Mouse kidney metabolites 10 days after unilateral ischemia-reperfusion versus sham

The right renal pedicle of male C57BL/6 mice was clamped for 45 minutes and then released. Controls had a sham operation, and both groups received vehicle injections from day 3. Kidneys were taken at day 10, when injured kidneys typically show tubular loss, inflammation and early fibrosis, and were profiled by negative-mode LC-MS.

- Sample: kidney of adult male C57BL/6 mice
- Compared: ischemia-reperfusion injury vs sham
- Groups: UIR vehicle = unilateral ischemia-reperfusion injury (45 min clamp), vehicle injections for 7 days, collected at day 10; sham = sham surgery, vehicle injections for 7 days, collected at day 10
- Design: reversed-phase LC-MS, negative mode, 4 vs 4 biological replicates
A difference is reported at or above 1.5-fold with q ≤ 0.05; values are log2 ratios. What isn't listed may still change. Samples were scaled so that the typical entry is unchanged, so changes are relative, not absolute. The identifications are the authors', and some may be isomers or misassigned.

Of 79 compounds tested, 9 were higher and 12 lower in “UIR vehicle” than in “sham”.

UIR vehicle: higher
- TXB2	+4.2, 4/4 agree
- 15-Deoxy-delta-12,14-PGJ2	+3.2, 4/4 agree
- Citric acid	+2.4, 4/4 agree
- Glucose 1,6-bisphosphate	+2.1, 4/4 agree
- Cytidine	+2.0, 4/4 agree
- N-Glycolylneuraminic acid	+1.8, 4/4 agree
- 5-KETE	+1.7, 4/4 agree
- Citrulline	+1.5, 4/4 agree
- 13-Hydroperoxylinoleic acid	+1.1, 4/4 agree

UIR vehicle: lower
- ADP-ribose	-3.7, 4/4 agree
- Inosine	-2.8, 4/4 agree
- 4-Pyridoxic acid	-2.6, 4/4 agree
- Arabitol	-2.6, 4/4 agree
- FAD	-2.4, 4/4 agree
- dGMP	-2.4, 4/4 agree
- Deoxyinosine	-2.0, 4/4 agree
- FMN	-1.9, 4/4 agree
- Docosahexaenoic acid	-1.8, 4/4 agree
- N-Acetylphenylalanine	-1.6, 4/4 agree
- Adenosine	-1.4, 4/4 agree
- Ribulose 5-phosphate	-1.2, 4/4 agree

Eicosanoids rise in injured kidneys, with thromboxane B2 and 15-deoxy-delta-12,14-PGJ2 the largest increases, consistent with inflammation. Flavin cofactors (FAD, FMN), ADP-ribose and purine nucleosides fall, which may reflect loss of metabolically active tubular epithelium. Injured kidneys at this stage also contain infiltrating immune cells, so some differences reflect altered cell composition.